Rattus norvegicus Akap7 (A-kinase anchor protein 7 isoforms delta and gamma)

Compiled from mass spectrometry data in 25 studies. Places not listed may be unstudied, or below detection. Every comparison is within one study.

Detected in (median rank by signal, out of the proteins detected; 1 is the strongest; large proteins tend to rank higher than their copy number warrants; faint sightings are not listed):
• cortical neurons  rank 1500 of 4700 (1 study)
• brain  rank 1200 of 2800 (3 studies, 900 to 3300)
• spinal cord  rank 1900 of 4900 (3 studies, 1500 to 4200)
• cerebral cortex  rank 1900 of 3900 (1 study)
• lung  rank 2600 of 6400 (2 studies, 1700 to 3600)
• frontal cortex  rank 2600 of 5800 (2 studies, 2500 to 2700)
• medial amygdala  rank 2400 of 4500 (1 study)
• hippocampus  rank 2500 of 5200 (6 studies, 1900 to 3000)
• neocortex  rank 2000 of 3300 (1 study)
• neurointermediate lobe of pituitary  rank 3200 of 7400 (2 studies, 2600 to 3900)
• medial prefrontal cortex  rank 2600 of 4500 (1 study)
• cerebellum molecular layer  rank 3100 of 5100 (1 study)
• cerebellar white matter  rank 3400 of 4900 (1 study)
• heart  rank 4400 of 6700 (1 study)

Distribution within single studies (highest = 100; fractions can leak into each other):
• brain 100, lung 19, testis 11

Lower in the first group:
• membrane-enriched fraction of rat L6 myoblast cell line differentiated into myotubes | 1 day of differentiation vs undifferentiated myoblasts | 1.4x (n=3)
• membrane-enriched fraction of rat L6 myoblast cell line differentiated into myotubes | 3 days of differentiation vs undifferentiated myoblasts | 2.3x (n=3)
• membrane-enriched fraction of rat L6 myoblast cell line differentiated into myotubes | 7-day myotubes vs undifferentiated myoblasts | 3.3x (n=3)

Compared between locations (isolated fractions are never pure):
• Rattus norvegicus brain | synaptic vesicle fraction vs synaptosome fraction | 2.2x lower (n=3)
• Rattus norvegicus | kidney vs lung | 3.3x higher (n=8, technical repeats)